## POLR3A – DNA-directed RNA polymerase subunit in Chlorocebus sabaeus

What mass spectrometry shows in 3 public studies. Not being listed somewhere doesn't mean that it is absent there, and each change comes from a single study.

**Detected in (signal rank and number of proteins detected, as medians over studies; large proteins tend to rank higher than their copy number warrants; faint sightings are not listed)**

- COS-7 cells [#2500 of 7900 (1 study)]
- Vero E6 cells (Chlorocebus sabaeus with Severe acute respiratory syndrome coronavirus 2) [#3000 of 5200 (2 studies, 1900 to 4100)]
- Vero E6 cells [#4200 of 6100 (1 study)]